Ppp2r3c – Serine/threonine-protein phosphatase 2A regulatory subunit B'' subunit gamma in Mus musculus

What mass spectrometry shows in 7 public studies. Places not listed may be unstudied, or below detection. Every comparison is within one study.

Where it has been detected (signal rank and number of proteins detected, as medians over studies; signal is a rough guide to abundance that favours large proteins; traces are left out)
- CD4+ T cells — #4800 of 7100 (1 study)
- B cells — #5100 of 7500 (1 study)
- CD8+ T cells — #5300 of 7900 (1 study)

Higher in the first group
- wild-type C. rodentium-attached cells (6 dpi) vs uninfected [EpCAM+ colonic epithelial cells sorted from distal colon of C57BL/6 mice]: 1.4× (n=3)

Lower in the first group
- activated vs naive [primary B cells from mouse lymph nodes]: 2.3× (n=3)
- anti-CD40 (40 h) vs naive [B cells purified from lymph nodes of adult C57BL/6 mice]: 2.8× (n=3)
- CD3/CD28 stimulation for 48 h vs not stimulated, Foxk1 knockout [CD8+ T cells from wild-type mice]: 1.8× (n=4)
- 50 nM rapamycin (40 h) vs DMSO in Ctu1 knockout cells [mouse EPP2 pancreatic cancer cells with doxycycline-induced Cas9]: 1.5× (n=5)